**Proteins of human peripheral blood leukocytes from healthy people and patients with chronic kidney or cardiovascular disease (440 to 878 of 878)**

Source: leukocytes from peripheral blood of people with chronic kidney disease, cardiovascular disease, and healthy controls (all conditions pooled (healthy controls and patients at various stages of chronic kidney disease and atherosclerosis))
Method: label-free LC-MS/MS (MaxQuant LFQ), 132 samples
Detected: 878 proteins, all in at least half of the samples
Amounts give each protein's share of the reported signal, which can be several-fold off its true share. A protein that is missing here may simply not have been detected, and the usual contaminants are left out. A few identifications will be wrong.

rank,gene name,protein id,amount (ppm),seen in
440,RPL7A,P62424,120,127/132
441,NAPA,P54920,120,119/132
442,DDT/DDTL,P30046,120,123/132
443,B7Z507,B7Z507,120,112/132
444,FN1,P02751,120,114/132
445,RPSA,P08865,120,113/132
446,TBXAS1,P24557,120,122/132
447,UBE2V1,Q13404,110,111/132
448,ESYT1,Q9BSJ8,110,114/132
449,DDX17,Q92841,110,129/132
450,CCT6A,P40227,110,132/132
451,RPS3,P23396,110,111/132
452,TYMP,P19971,110,124/132
453,SNAP23,O00161,110,120/132
454,LGALS3,P17931,110,113/132
455,SFPQ,P23246,110,126/132
456,PGM2,Q96G03,110,128/132
457,AKR7A2,O43488,110,109/132
458,PRDX3,P30048,110,105/132
459,HK1,P19367,110,118/132
460,SYK,P43405,110,131/132
461,SIRPA/SIRPB1,P78324,110,116/132
462,CD177,Q8N6Q3,110,113/132
463,CRKL,P46109,110,121/132
464,CFP,P27918,110,112/132
465,PDLIM7,Q9NR12,110,123/132
466,AHSG,P02765,110,103/132
467,HNRNPL,P14866,110,126/132
468,PXN,P49023,110,123/132
469,ADSS2,P30520,110,115/132
470,MYO1G,B0I1T2,110,120/132
471,PRKCD,Q05655,110,117/132
472,AMPD3,Q01432,110,117/132
473,ATP6V1B2,P21281,110,130/132
474,TUFM,P49411,110,131/132
475,YWHAQ,P27348,100,129/132
476,TOR1AIP1,Q5JTV8,100,117/132
477,LGALSL,Q3ZCW2,100,113/132
478,ALOX5,P09917,100,119/132
479,PSME2,Q9UL46,100,126/132
480,MYL1/MYL3,P05976,100,105/132
481,C4BPA,P04003,100,110/132
482,DNM2,P50570,100,124/132
483,RPN1,P04843,100,126/132
484,ADD1,P35611,100,128/132
485,DNM1L,O00429,100,115/132
486,STAT3,P40763,100,111/132
487,CA2,P00918,100,127/132
488,SULT1A1,P50225,100,111/132
489,ACTR1A,P61163,100,114/132
490,CTSS,P25774,100,118/132
491,GGH,Q92820,100,127/132
492,RPS12,P25398,100,130/132
493,YWHAG,P61981,100,132/132
494,HNRNPF,P52597,100,124/132
495,FTH1,P02794,100,127/132
496,PRKDC,P78527,100,111/132
497,HSPA4,P34932,100,126/132
498,KHSRP,Q92945,99,119/132
499,NNT,Q13423,99,107/132
500,VDAC1,P21796,99,114/132
501,SUN2,Q9UH99,98,127/132
502,HYOU1,Q9Y4L1,98,121/132
503,SRSF2,Q01130,98,100/132
504,PRKAR1A,P10644,98,120/132
505,DCTN2,Q13561,97,125/132
506,CDV3,Q9UKY7,97,100/132
507,PHB2,Q99623,97,101/132
508,HSPA9,P38646,96,117/132
509,STIM1,Q13586,96,122/132
510,CBX3,Q13185,96,118/132
511,GLO1,Q04760,96,112/132
512,FAM114A2,Q9NRY5,96,112/132
513,MAPRE2,Q15555,96,112/132
514,PSMD2,Q13200,95,130/132
515,OTUB1,Q96FW1,95,127/132
516,NAGK,Q9UJ70,95,106/132
517,IQGAP2,Q13576,94,119/132
518,RAB10,P61026,94,116/132
519,HPRT1,P00492,93,117/132
520,IDH1,O75874,93,126/132
521,ITGA6,P23229,93,108/132
522,PSMA1,P25786,92,116/132
523,ARHGAP4,P98171,92,120/132
524,RPL5,P46777,92,119/132
525,SKAP2,O75563,92,127/132
526,ARHGEF1,Q92888,92,126/132
527,PDLIM5,Q96HC4,91,123/132
528,APEX1,P27695,91,110/132
529,SH3KBP1,Q96B97,91,127/132
530,VPS4B,O75351,90,108/132
531,EEF1B2,P24534,90,104/132
532,NSF,P46459,90,116/132
533,SRI,P30626,90,115/132
534,WAS,P42768,90,113/132
535,SAR1A,Q9NR31,90,115/132
536,FLOT2,Q14254,90,114/132
537,CPNE1,Q99829,90,111/132
538,NPEPPS,P55786,90,119/132
539,YWHAH,Q04917,89,122/132
540,MANF,P55145,88,117/132
541,ARG1,P05089,88,119/132
542,GBE1,E9PGM4,88,99/132
543,COPG1,Q9Y678,88,117/132
544,I1SRC5,I1SRC5,87,118/132
545,HEL-176,V9HVZ7,86,90/132
546,USP14,P54578,86,123/132
547,DARS1,P14868,86,120/132
548,DHX9,Q08211,86,115/132
549,APRT,P07741,85,115/132
550,DOCK2,Q92608,84,104/132
551,RACK1,P63244,84,107/132
552,HNRNPA0,Q13151,84,109/132
553,HNRNPUL2,Q1KMD3,84,122/132
554,VDAC2,P45880,83,110/132
555,PTX3,P26022,82,113/132
556,PDXK,O00764,82,120/132
557,AGFG1,P52594,82,111/132
558,JPT1,Q9UK76,82,84/132
559,ST13/ST13P4,P50502,81,103/132
560,APOA4,P06727,80,100/132
561,NONO,Q15233,80,131/132
562,NIPAL4,Q0D2K0,80,119/132
563,BCAP31,P51572,80,102/132
564,MYLK,Q15746,79,111/132
565,HEBP2,Q9Y5Z4,79,125/132
566,CTSD,P07339,79,95/132
567,PTGES3,Q15185,78,102/132
568,MAPK1,P28482,78,116/132
569,WARS1,P23381,78,124/132
570,PSMB1,P20618,77,94/132
571,MOB1A,Q9H8S9,77,111/132
572,GSTK1,Q9Y2Q3,77,120/132
573,LAMTOR5,O43504,77,109/132
574,CYFIP2,Q96F07,77,111/132
575,LRRFIP1,Q32MZ4,77,107/132
576,PPP1R12A,O14974,77,111/132
577,ANPEP,P15144,76,112/132
578,RAB44,Q7Z6P3,76,120/132
579,RNPEP,Q9H4A4,76,101/132
580,ENDOD1,O94919,75,98/132
581,PSMB8,P28062,75,103/132
582,XPO1,O14980,74,106/132
583,CNDP2,Q96KP4,74,115/132
584,NPC2,P61916,74,104/132
585,LAMTOR1,Q6IAA8,74,118/132
586,FLII,Q13045,74,109/132
587,CD9,P21926,74,92/132
588,B2M,P61769,73,83/132
589,TCIRG1,Q13488,72,92/132
590,RAB2A,P61019,72,96/132
591,VTN,P04004,72,109/132
592,CD59,P13987,71,96/132
593,WDR44,Q5JSH3,71,99/132
594,ARRB2,P32121,71,112/132
595,RAB27B,O00194,71,91/132
596,EMILIN1,Q9Y6C2,71,101/132
597,CYBA,P13498,70,99/132
598,TSN,Q15631,69,101/132
599,RASGRP2,Q7LDG7,69,122/132
600,CPPED1,Q9BRF8,69,116/132
601,SEPTIN9,Q9UHD8,69,115/132
602,FUS,P35637,68,113/132
603,PRPS1/PRPS1L1,P60891,68,109/132
604,ANXA7,P20073,68,104/132
605,SQOR,Q9Y6N5,68,81/132
606,HNRNPAB,Q99729,67,121/132
607,FGR,P09769,67,121/132
608,DDOST,P39656,67,81/132
609,PSMD9,O00233,67,129/132
610,PTPN12,Q05209,67,109/132
611,SACM1L,Q9NTJ5,66,112/132
612,PROS1,P07225,66,100/132
613,ALYREF,Q86V81,66,111/132
614,DBN1,Q16643,65,84/132
615,SET/SETSIP,Q01105,65,92/132
616,PSTPIP2,Q9H939,64,127/132
617,FTL,P02792,64,122/132
618,DLD,P09622,64,97/132
619,RPS6,P62753,64,97/132
620,COX4I1,P13073,64,121/132
621,COX2,X5C6M5,64,88/132
622,ARF6,P62330,63,103/132
623,FCN1,O00602,63,89/132
624,RPL4,P36578,63,104/132
625,OXSR1,O95747,62,101/132
626,ELMO1,Q92556,62,101/132
627,RPS20,P60866,62,106/132
628,CAB39,Q9Y376,61,114/132
629,EVI2B,P34910,61,104/132
630,ARRB1,P49407,61,117/132
631,LMNB2,Q03252,61,114/132
632,APOC1,P02654,61,76/132
633,PTK2B,Q14289,61,116/132
634,TREML1,Q86YW5,61,80/132
635,RPL7,P18124,61,111/132
636,SEPTIN7,Q16181,60,99/132
637,HSD17B12,Q53GQ0,60,92/132
638,FBXO7,Q9Y3I1,60,90/132
639,RPS4X,P62701,60,102/132
640,ALOX12,P18054,60,103/132
641,ALAD,P13716,59,102/132
642,TGFB1I1,O43294,59,102/132
643,DOK3,Q7L591,59,112/132
644,WASF2,Q9Y6W5,59,101/132
645,EMD,P50402,59,83/132
646,GNAQ,P50148,59,101/132
647,UQCRC2,P22695,59,128/132
648,INF2,Q27J81,58,98/132
649,RPS9,P46781,58,101/132
650,RPS18,P62269,58,79/132
651,PPP3CA,Q08209,58,108/132
652,MTHFD1,P11586,58,88/132
653,DDI2,Q5TDH0,57,98/132
654,PAFAH1B1,P43034,57,96/132
655,SYTL4,Q96C24,57,103/132
656,PSMA3,P25788,56,87/132
657,GPD2,P43304,56,106/132
658,RPS2,P15880,56,106/132
659,TES,Q9UGI8,55,99/132
660,NDUFAB1,O14561,55,102/132
661,GPSM3,Q9Y4H4,55,111/132
662,NCKAP1L,P55160,54,105/132
663,HSD17B11,Q8NBQ5,54,89/132
664,ME2,P23368,54,95/132
665,DYNLL1,P63167,54,83/132
666,ACO2,Q99798,54,95/132
667,MAPK14,Q16539,54,106/132
668,NUTF2,P61970,54,102/132
669,RAB32,Q13637,54,86/132
670,MAP2K2,P36507,54,120/132
671,HSD17B4,P51659,53,96/132
672,ERP44,Q9BS26,53,112/132
673,LYPLA1,O75608,53,92/132
674,CSK,P41240,53,112/132
675,ACSL1,P33121,53,91/132
676,RNASET2,O00584,53,109/132
677,DYNC1H1,Q14204,53,84/132
678,KIF5B,P33176,53,123/132
679,SUCLG1,P53597,53,104/132
680,STK10,O94804,53,121/132
681,TBCA,O75347,52,87/132
682,DECR1,Q16698,52,93/132
683,GUSB,P08236,52,105/132
684,CYP4F3/CYP4F2,Q08477,52,104/132
685,MGLL,Q99685,52,97/132
686,INPP5D,Q92835,52,119/132
687,SRSF7,Q16629,52,95/132
688,APP,P05067,51,87/132
689,ADAM10,O14672,51,97/132
690,NBEAL2,Q6ZNJ1,50,89/132
691,SURF4,O15260,50,102/132
692,ABI1,Q8IZP0,49,93/132
693,NAPRT,Q6XQN6,49,88/132
694,CORO1B,Q9BR76,49,84/132
695,ATP5F1C,P36542,49,87/132
696,ATP5PB,P24539,49,94/132
697,RPS16,P62249,49,92/132
698,ABHD14B,Q96IU4,49,85/132
699,SEPTIN2,Q15019,49,91/132
700,PSMD11,O00231,49,80/132
701,SDHA,P31040,49,104/132
702,AMPD2,Q01433,48,111/132
703,STX11,O75558,48,118/132
704,PIP4K2A,P48426,48,91/132
705,TXNDC17,Q9BRA2,48,101/132
706,RPS3A,P61247,48,83/132
707,NEXN,Q0ZGT2,48,89/132
708,GOT2,P00505,48,85/132
709,BID,P55957,48,130/132
710,GLIPR2,Q9H4G4,48,95/132
711,DEK,P35659,47,86/132
712,RBMX,P38159,47,96/132
713,FHOD1,Q9Y613,47,89/132
714,PRSS57,Q6UWY2,47,85/132
715,TAPBP,O15533,47,114/132
716,CDC37,Q16543,46,90/132
717,MATR3,P43243,46,112/132
718,VNN2,O95498,46,77/132
719,DCTN1,Q14203,46,72/132
720,OBSCN,Q5VST9,45,73/132
721,LAMP1,P11279,45,86/132
722,MCEMP1,Q8IX19,45,83/132
723,ARL6IP5,O75915,45,103/132
724,PYGB,P11216,45,93/132
725,UBQLN1,Q9UMX0,44,80/132
726,SPN,P16150,44,73/132
727,RAB8A,P61006,44,76/132
728,VPS35,Q96QK1,44,80/132
729,TPD52L2,O43399,44,70/132
730,NID1,P14543,44,82/132
731,AP1M1,Q9BXS5,44,84/132
732,SDCBP,O00560,44,81/132
733,CD44,P16070,43,86/132
734,HINT1,P49773,43,72/132
735,HNRNPUL1,Q9BUJ2,43,88/132
736,OLR1,P78380,42,85/132
737,ILF2,Q12905,42,67/132
738,PTGS1,P23219,42,80/132
739,RPLP0,P05388,42,93/132
740,SSR1,P43307,42,68/132
741,IMMT,Q16891,41,101/132
742,PRF1,P14222,41,83/132
743,APOE,P02649,41,79/132
744,EIF3A,Q14152,41,84/132
745,CNST,Q6PJW8,41,80/132
746,PSMA4,P25789,41,77/132
747,CA4,P22748,41,80/132
748,UQCRC1,P31930,40,94/132
749,AKR1A1,P14550,40,89/132
750,TXNDC5,Q8NBS9,40,110/132
751,RPN2,P04844,40,98/132
752,ACP1,P24666,39,110/132
753,ALDH9A1,P49189,39,83/132
754,ARF4,P18085,39,87/132
755,PSMC3,P17980,39,109/132
756,PRKCB,P05771,39,102/132
757,ASAH1,Q13510,39,81/132
758,SNRPD3,P62318,39,90/132
759,NAP1L4,Q99733,39,90/132
760,LAP3,P28838,38,81/132
761,COPB2,P35606,38,74/132
762,GET3,O43681,38,87/132
763,STK24,Q9Y6E0,38,81/132
764,SYNE1,Q8NF91,38,73/132
765,RPLP2,P05387,38,67/132
766,KNG1,P01042,38,77/132
767,VAPA,Q9P0L0,38,123/132
768,GYS1,P13807,37,77/132
769,OLA1,Q9NTK5,37,90/132
770,SRSF1,Q07955,36,90/132
771,RPS6KA1,Q15418,36,78/132
772,RPS8,P62241,35,72/132
773,C3,P01024,35,77/132
774,NUMA1,Q14980,35,80/132
775,PSMD4,P55036,35,73/132
776,CR1,P17927,35,67/132
777,MSRA,Q9UJ68,35,86/132
778,GARS1,P41250,34,98/132
779,ECHS1,P30084,34,94/132
780,ARHGAP25,P42331,34,82/132
781,PSMC2,P35998,34,86/132
782,IPO5,O00410,34,75/132
783,USP5,P45974,34,113/132
784,STAT1,P42224,34,76/132
785,APBB1IP,Q7Z5R6,33,126/132
786,PSMB4,P28070,32,66/132
787,GLUD1/GLUD2,P00367,32,75/132
788,CASS4,Q9NQ75,32,74/132
789,TMED9,Q9BVK6,32,88/132
790,MPP1,Q00013,32,95/132
791,ACADM,P11310,32,87/132
792,UGGT1,Q9NYU2,32,85/132
793,PPM1A,P35813,31,79/132
794,ATP5PD,O75947,31,85/132
795,USO1,O60763,31,97/132
796,MYDGF,Q969H8,31,106/132
797,SARS1,P49591,31,85/132
798,LPCAT2,Q7L5N7,31,75/132
799,RPL10A,P62906,31,80/132
800,CMPK1,P30085,31,91/132
801,GLOD4,Q9HC38,31,83/132
802,SCP2,P22307,30,80/132
803,EIF2S3/EIF2S3B,P41091,30,73/132
804,RPS7,P62081,30,98/132
805,PSMA2,P25787,30,78/132
806,ANKRD44,Q8N8A2,30,93/132
807,B4E2L0,B4E2L0,30,77/132
808,KCTD12,Q96CX2,30,80/132
809,ECH1,Q13011,30,79/132
810,PON1,P27169,30,67/132
811,ATIC,P31939,29,84/132
812,C1QBP,Q07021,29,69/132
813,ARHGAP15,Q53QZ3,29,115/132
814,DNAJC5,Q9H3Z4,29,92/132
815,RPL30,P62888,28,83/132
816,PDCD6,O75340,28,80/132
817,CTSA,P10619,28,77/132
818,HADHB,P55084,28,86/132
819,ARHGAP18,Q8N392,28,76/132
820,RDH11,Q8TC12,28,77/132
821,TXNRD1,Q16881,27,67/132
822,UBE2O,Q9C0C9,27,70/132
823,FAM107B,Q9H098,27,67/132
824,PRCP,P42785,27,81/132
825,CELF2,V9GYD9,26,71/132
826,CORO7,P57737,26,89/132
827,BLVRA,P53004,26,67/132
828,ATP2A2,P16615,26,70/132
829,SERBP1,Q8NC51,26,80/132
830,PPM1F,P49593,25,87/132
831,SEC31A,O94979,25,117/132
832,PSMC6,P62333,25,85/132
833,MTCH2,Q9Y6C9,25,69/132
834,SND1,Q7KZF4,24,66/132
835,PRDX4,Q13162,24,66/132
836,TMED7,Q9Y3B3,24,69/132
837,ARCN1,P48444,24,89/132
838,SERPINB6,P35237,23,69/132
839,TAOK3,Q9H2K8,23,83/132
840,DSTN,P60981,23,67/132
841,FAM162A,Q96A26,23,81/132
842,RASSF2,P50749,23,66/132
843,SRP9,P49458,22,73/132
844,ATG3,Q9NT62,22,68/132
845,NEK9,Q8TD19,22,99/132
846,LRRFIP2,Q9Y608,22,88/132
847,SF1,Q15637,22,86/132
848,SNX3,O60493,22,66/132
849,ADISSP,Q9GZN8,22,73/132
850,GRK2,P25098,21,68/132
851,NSFL1C,Q9UNZ2,21,70/132
852,CLINT1,Q14677,21,80/132
853,RPL18,Q07020,21,109/132
854,RPL17,P18621,21,67/132
855,HSD17B10,Q99714,20,71/132
856,SYNCRIP,O60506,20,75/132
857,EPS15,P42566,20,75/132
858,TRIM25,Q14258,19,73/132
859,RPL6,Q02878,17,69/132
860,TNFAIP8,O95379,17,69/132
861,TOR4A,Q9NXH8,17,66/132
862,PRPF19,Q9UMS4,15,70/132
863,SKP1,P63208,15,84/132
864,TMEM30A,Q9NV96,14,71/132
865,ASAP1,Q9ULH1,14,66/132
866,TTC1,Q99614,12,69/132
867,UBXN1,Q04323,11,80/132
868,CD2AP,Q9Y5K6,11,67/132
869,TJP2,Q9UDY2,11,115/132
870,MBNL1/MBNL2,Q9NR56,11,73/132
871,RPS23,P62266,9.6,83/132
872,DNAJB1,P25685,9.3,99/132
873,APPL1,Q9UKG1,8.8,81/132
874,PLG,P00747,8.7,80/132
875,BTK,Q06187,8.4,68/132
876,HLA-B,P01889,7.7,95/132
877,MAP2K3,P46734,7.2,66/132
878,MECP2,P51608,5.4,73/132